**Cer 18:0;O3/26:1;O**

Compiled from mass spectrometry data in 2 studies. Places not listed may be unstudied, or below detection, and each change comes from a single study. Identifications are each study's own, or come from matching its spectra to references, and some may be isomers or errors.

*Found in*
  ear skin (Mus musculus)  2 studies
  feces (Mus musculus)  1 study

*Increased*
  ear skin of mice at 8 weeks of age; Spade vs wild type at 8 weeks: 2.9-fold (n=4)
  ear skin of mice at 10 weeks of age; Spade vs wild type at 10 weeks: 4.1-fold (n=3)